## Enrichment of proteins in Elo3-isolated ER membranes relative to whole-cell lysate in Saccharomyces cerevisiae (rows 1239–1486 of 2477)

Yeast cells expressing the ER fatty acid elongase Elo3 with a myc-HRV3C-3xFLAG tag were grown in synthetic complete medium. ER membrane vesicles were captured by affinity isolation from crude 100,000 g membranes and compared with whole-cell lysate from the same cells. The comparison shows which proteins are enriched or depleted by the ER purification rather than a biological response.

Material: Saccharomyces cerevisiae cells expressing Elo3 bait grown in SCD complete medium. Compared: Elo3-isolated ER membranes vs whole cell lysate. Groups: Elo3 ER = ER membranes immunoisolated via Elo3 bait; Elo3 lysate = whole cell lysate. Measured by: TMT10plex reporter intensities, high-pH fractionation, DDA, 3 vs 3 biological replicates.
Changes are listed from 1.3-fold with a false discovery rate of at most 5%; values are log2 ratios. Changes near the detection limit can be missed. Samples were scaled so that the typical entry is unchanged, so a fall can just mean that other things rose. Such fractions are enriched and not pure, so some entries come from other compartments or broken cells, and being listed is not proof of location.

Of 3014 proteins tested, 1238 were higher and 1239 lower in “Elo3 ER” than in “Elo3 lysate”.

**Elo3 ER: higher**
gene,accession,log2_fold_change,same_direction_in
MMT2,Q08970,+2.6,3/3
MIR1,P23641,+2.5,3/3
VNX1,P42839,+2.5,3/3
BSC6,Q08280,+2.5,3/3
YGL108C,P53139,+2.5,3/3
ECM33,P38248,+2.5,3/3
FMP30,Q02883,+2.5,3/3
RAS1,P01119,+2.5,3/3
GAS3,Q03655,+2.5,3/3
MDL2,P33311,+2.5,3/3
MCR1,P36060,+2.5,3/3
TIM18,Q08749,+2.5,3/3
TOM40,P23644,+2.5,3/3
MTL1,P53214,+2.5,3/3
ODC2,Q99297,+2.5,3/3
VPS21,P36017,+2.5,3/3
PAM17,P36147,+2.5,3/3
PHB1,P40961,+2.5,3/3
AYR1,P40471,+2.5,3/3
PCT1,P13259,+2.4,3/3
ZRT3,P34240,+2.4,3/3
TIM54,P47045,+2.4,3/3
SHY1,P53266,+2.4,3/3
NUS1,Q12063,+2.4,3/3
VAC7,P53950,+2.4,3/3
GGC1,P38988,+2.4,3/3
SCO2,P38072,+2.4,3/3
TCD2,P36101,+2.4,3/3
FMP52,P40008,+2.4,3/3
YNL058C,P53947,+2.4,3/3
COX11,P19516,+2.4,3/3
AIM25,P47140,+2.4,3/3
COQ8,P27697,+2.4,3/3
PET8,P38921,+2.4,3/3
RHO5,P53879,+2.4,3/3
YCK2,P23292,+2.4,3/3
RCR2,Q03446,+2.4,3/3
RPS18A,P0CX55,+2.4,3/3
POR1,P04840,+2.4,3/3
AFG3,P39925,+2.4,3/3
SAM3,Q08986,+2.4,3/3
YPR147C,Q06522,+2.3,3/3
AIM19,P40502,+2.3,3/3
YBR287W,P38355,+2.3,3/3
OAC1,P32332,+2.3,3/3
MDM38,Q08179,+2.3,3/3
FMP25,Q08023,+2.3,3/3
GPA2,P10823,+2.3,3/3
UIP4,Q08926,+2.3,3/3
PCP1,P53259,+2.3,3/3
FAR8,Q05040,+2.3,3/3
YCK1,P23291,+2.3,3/3
EAR1,Q03212,+2.3,3/3
YNL095C,P53932,+2.3,3/3
GPA1,P08539,+2.3,3/3
YHL008C,P38750,+2.3,3/3
OMS1,Q06668,+2.3,3/3
YKL133C,P36066,+2.3,3/3
COX5B,P00425,+2.3,3/3
CWP1,P28319,+2.2,3/3
YIL077C,P40508,+2.2,3/3
INA22,P40576,+2.2,3/3
FAT1,P38225,+2.2,3/3
YRF1-1,P0CX20,+2.2,3/3
CYC2,P38909,+2.2,3/3
RHO1,P06780,+2.2,3/3
RPL24A,P04449,+2.2,3/3
RRM3,P38766,+2.2,3/3
TIM50,Q02776,+2.2,3/3
TAZ1,Q06510,+2.2,3/3
UBC7,Q02159,+2.1,3/3
CHS7,P38843,+2.1,3/3
PLB2,Q03674,+2.1,3/3
GEM1,P39722,+2.1,3/3
MCY1,P53206,+2.1,3/3
MMT1,Q03218,+2.1,3/3
HXT2,P23585,+2.1,3/3
TMA23,Q03525,+2.1,3/3
ATP7,P30902,+2.1,3/3
MRPL31,P14063,+2.1,3/3
MSC1,Q03104,+2.1,3/3
LCB4,Q12246,+2.1,3/3
OM14,P38325,+2.1,3/3
YKT6,P36015,+2.1,3/3
AIM24,P47127,+2.1,3/3
FZO1,P38297,+2.0,3/3
PHB2,P50085,+2.0,3/3
NUC1,P08466,+2.0,3/3
PEP12,P32854,+2.0,3/3
YLH47,Q06493,+2.0,3/3
MEF2,P39677,+2.0,3/3
QCR7,P00128,+2.0,3/3
KTD1,P39548,+2.0,3/3
SAM50,P53969,+2.0,3/3
RHO3,Q00245,+2.0,3/3
MIC12,P38341,+2.0,3/3
SCJ1,P25303,+2.0,3/3
BBP1,Q12365,+2.0,3/3
NDE1,P40215,+2.0,3/3
SSP120,P39931,+2.0,3/3
CDC42,P19073,+2.0,3/3
YME2,P32843,+2.0,3/3
SKG1,P36169,+2.0,3/3
TGL1,P34163,+2.0,3/3
FIS1,P40515,+2.0,3/3
ALK1,P43633,+2.0,3/3
MGR1,P25573,+1.9,3/3
ULP1,Q02724,+1.9,3/3
TAO3,P40468,+1.9,3/3
RCF1,Q03713,+1.9,3/3
YME1,P32795,+1.9,3/3
NCA2,Q12374,+1.9,3/3
SKG6,P32900,+1.9,3/3
BOS1,P25385,+1.9,3/3
CAF4,P36130,+1.9,3/3
TCD1,P38756,+1.9,3/3
MGR3,Q04472,+1.9,3/3
ATM1,P40416,+1.9,3/3
MIC60,P36112,+1.9,3/3
MIC27,P50945,+1.9,3/3
LSB6,P42951,+1.9,3/3
BRF1,P29056,+1.9,3/3
CYT1,P07143,+1.9,3/3
TAM41,P53230,+1.9,3/3

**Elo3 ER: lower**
gene_name,accession,log2_fold_change,same_direction_in
SWC5,P38326,-1.5,3/3
MSC6,Q08818,-1.5,3/3
SSA2,P10592,-1.5,3/3
NOP12,Q08208,-1.5,3/3
LEU1,P07264,-1.5,3/3
MDY2,Q12285,-1.5,3/3
DED81,P38707,-1.5,3/3
PRE8,P23639,-1.5,3/3
GSY2,P27472,-1.5,3/3
MES1,P00958,-1.5,3/3
TRM13,Q12383,-1.5,3/3
SNU66,Q12420,-1.5,3/3
SRP21,P32342,-1.5,3/3
RPB3,P16370,-1.5,3/3
RPN2,P32565,-1.5,3/3
IRC24,P40580,-1.5,3/3
TIM9,O74700,-1.5,3/3
CDC33,P07260,-1.5,3/3
TWF1,P53250,-1.5,3/3
VTS1,Q08831,-1.5,3/3
CAP1,P28495,-1.5,3/3
SPT16,P32558,-1.5,3/3
RPN5,Q12250,-1.5,3/3
PTC3,P34221,-1.5,3/3
SIW14,P53965,-1.5,3/3
PDX3,P38075,-1.4,3/3
CDC48,P25694,-1.4,3/3
UGA2,P38067,-1.4,3/3
ISD11,Q6Q560,-1.4,3/3
DUS3,Q06053,-1.4,3/3
RPF1,P38805,-1.4,3/3
RRP36,Q12481,-1.4,3/3
PTC2,P39966,-1.4,3/3
RSC6,P25632,-1.4,3/3
CUB1,Q08977,-1.4,3/3
YJL055W,P47044,-1.4,3/3
SIT4,P20604,-1.4,3/3
UTP14,Q04500,-1.4,3/3
LSM5,P40089,-1.4,3/3
MET1,P36150,-1.4,3/3
TRM2,P33753,-1.4,3/3
INM1,P38710,-1.4,3/3
ACS2,P52910,-1.4,3/3
SUB1,P54000,-1.4,3/3
YML6,P51998,-1.4,3/3
DRN1,P53255,-1.4,3/3
CMK1,P27466,-1.4,3/3
PRE5,P40302,-1.4,3/3
TRM44,Q02648,-1.4,3/3
APE4,P38821,-1.4,3/3
BET2,P20133,-1.4,3/3
NAR1,P23503,-1.4,3/3
YOL057W,Q08225,-1.4,3/3
PDX1,P16451,-1.4,3/3
RIO2,P40160,-1.4,3/3
TRP2,P00899,-1.4,3/3
PAN1,P32521,-1.4,3/3
BNA3,P47039,-1.4,3/3
RUD3,Q12234,-1.4,3/3
SCP160,P06105,-1.4,3/3
TOP1,P04786,-1.4,3/3
SEG1,Q04279,-1.4,3/3
PCS60,P38137,-1.4,3/3
PDB1,P32473,-1.4,3/3
HBT1,Q07653,-1.4,3/3
RPA190,P10964,-1.4,3/3
PSP2,P50109,-1.4,3/3
RPB5,P20434,-1.4,3/3
PMU1,P36069,-1.4,3/3
YGR017W,P53210,-1.4,3/3
TSR4,P25040,-1.4,3/3
DDP1,Q99321,-1.4,3/3
POL31,P46957,-1.4,3/3
RFA1,P22336,-1.4,3/3
SRP14,P38985,-1.4,3/3
SER33,P40510,-1.4,3/3
AOS1,Q06624,-1.3,3/3
PRE4,P30657,-1.3,3/3
RIB4,P50861,-1.3,3/3
TES1,P41903,-1.3,3/3
URA4,P20051,-1.3,3/3
YPR172W,Q06608,-1.3,3/3
BUR6,P40096,-1.3,3/3
RAI1,P53063,-1.3,3/3
CBC2,Q08920,-1.3,3/3
ABP1,P15891,-1.3,3/3
IKI3,Q06706,-1.3,3/3
APE3,P37302,-1.3,3/3
DED1,P06634,-1.3,3/3
IES6,P32617,-1.3,3/3
PRS3,P38689,-1.3,3/3
RMD9,P53140,-1.3,3/3
MRPL35,Q06678,-1.3,3/3
RRF1,P38771,-1.3,3/3
RSC8,P43609,-1.3,3/3
SGM1,P47166,-1.3,3/3
NOP53,Q12080,-1.3,3/3
SPC42,P36094,-1.3,3/3
TFG2,P41896,-1.3,3/3
ARH1,P48360,-1.3,3/3
RKI1,Q12189,-1.3,3/3
ADE2,P21264,-1.3,3/3
YLR361C-A,Q3E795,-1.3,3/3
ARP6,Q12509,-1.3,3/3
SMM1,P53720,-1.3,3/3
RCL1,Q08096,-1.3,3/3
PRO3,P32263,-1.3,3/3
SRP40,P32583,-1.3,3/3
TUP1,P16649,-1.3,3/3
MGM101,P32787,-1.3,3/3
AMD1,P15274,-1.3,3/3
COQ6,P53318,-1.3,3/3
UGA1,P17649,-1.3,3/3
AIM2,P39721,-1.3,3/3
RRP17,Q04031,-1.3,3/3
RPL4A,P10664,-1.3,3/3
NPL6,P32832,-1.3,3/3
GCD10,P41814,-1.3,3/3
TPM2,P40414,-1.3,3/3
GCD11,P32481,-1.3,3/3
YGR130C,P53278,-1.3,3/3
YNL035C,P53962,-1.3,3/3
UBP14,P38237,-1.3,3/3
GAD1,Q04792,-1.3,3/3